Title: Mitochondrial pyruvate carrier 1 (Mpc1), Rattus norvegicus

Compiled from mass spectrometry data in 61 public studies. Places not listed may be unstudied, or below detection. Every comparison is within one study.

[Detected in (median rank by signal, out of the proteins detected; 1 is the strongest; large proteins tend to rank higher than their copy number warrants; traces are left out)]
- kidney tubules	no. 100 of 5900 (1 study)
- cerebral cortex	no. 170 of 3900 (1 study)
- glomerulus	no. 250 of 6200 (1 study)
- primary hepatocytes	no. 310 of 2200 (1 study)
- kidney	no. 470 of 4000 (6 studies, 450 to 1100)
- left ventricle	no. 660 of 5400 (1 study)
- heart	no. 430 of 2100 (13 studies, middle half 290 to 740)
- spinal cord	no. 670 of 4900 (3 studies, 430 to 720)
- muscle	no. 380 of 1400 (1 study)
- medial prefrontal cortex	no. 690 of 4500 (1 study)
- right ventricle	no. 640 of 3200 (2 studies, 220 to 1100)
- atrial cardiomyocytes	no. 820 of 4400 (1 study)
- cerebellar white matter	no. 890 of 4900 (1 study)
- cerebellum molecular layer	no. 970 of 5100 (1 study)
- right atrium	no. 1100 of 5700 (1 study)
- brain	no. 790 of 2800 (5 studies, 510 to 1400)
- liver	no. 800 of 2800 (11 studies, middle half 700 to 1100)
- left atrium	no. 1200 of 5600 (1 study)
- nucleus accumbens	no. 1300 of 5900 (2 studies, 1200 to 1300)
- skeletal muscle	no. 900 of 2600 (2 studies, 300 to 1500)
- heart left ventricle	no. 1000 of 3300 (4 studies, 280 to 2000)
- heart ventricle	no. 850 of 2100 (1 study)
- hippocampus	no. 1500 of 5200 (6 studies, 790 to 3200)
- frontal cortex	no. 1800 of 5800 (2 studies, 1400 to 2100)
- INS-1E cells	no. 2400 of 10000 (1 study)
- oligodendrocyte precursor cells	no. 1400 of 3400 (1 study)
- ovary	no. 1300 of 2400 (1 study)
- trigeminal ganglion	no. 1900 of 4800 (1 study)
- cardiomyocyte-neuron co-culture	no. 1400 of 2500 (1 study)
- testis	no. 1600 of 2900 (3 studies, 1500 to 3500)
- prostate	no. 1900 of 3900 (1 study)
- PC12 cells	no. 2000 of 3600 (1 study)
- cardiomyocytes	no. 2300 of 4200 (2 studies, 1500 to 3100)
- bone marrow mesenchymal stromal cells	no. 3400 of 7300 (1 study)
- lung	no. 4000 of 6400 (2 studies, 1700 to 6300)
- neurointermediate lobe of pituitary	no. 5200 of 7800 (1 study)

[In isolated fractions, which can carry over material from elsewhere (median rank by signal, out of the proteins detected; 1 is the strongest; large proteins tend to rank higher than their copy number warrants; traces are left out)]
- kidney, mitochondria	no. 120 of 810 (1 study)
- INS-1E cells, membranes	no. 1300 of 9300 (1 study)
- liver, microsomes	no. 1200 of 5400 (1 study)
- frontal cortex, synaptosomes	no. 1500 of 6700 (1 study)

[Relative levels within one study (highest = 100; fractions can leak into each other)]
- left ventricle 100, right ventricle 43, right atrium 41, left atrium 38
- heart 100, skeletal muscle 64, kidney 47, brain 40, down to spleen 2
- kidney 100, skeletal muscle 59, testis 16, lung 10
- fractions of INS-1E cells: membranes 100, whole 46, nucleus 18

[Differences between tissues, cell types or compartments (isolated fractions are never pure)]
- cardiac fibroblasts vs cardiomyocytes, in Rattus norvegicus: 2.8-fold lower (n=3)
- membrane fraction vs total lysate, in Rattus norvegicus INS-1E cells: 1.7-fold higher (n=3)
- nucleus vs total lysate, in Rattus norvegicus INS-1E cells: 2.6-fold lower (n=3)
- kidney vs lung, in Rattus norvegicus: 13-fold higher (n=8, technical repeats)
- tubules vs glomeruli, after ex vivo perifusion, in Rattus norvegicus: 3.1-fold higher (n=3)
- left atrium vs left ventricle, in heart tissue of rats: 2.7-fold lower (n=3)
- lung vs kidney, in Rattus norvegicus: 11-fold lower (n=4)
- skeletal muscle vs liver, both fresh frozen, in Rattus norvegicus: 2.2-fold higher (n=4)
- leg muscle vs kidney, in Rattus norvegicus: 1.5-fold lower (n=4)
- testis vs liver, both fresh frozen, in Rattus norvegicus: 3.7-fold lower (n=4)
- testis vs kidney, in Rattus norvegicus: 6.1-fold lower (n=4)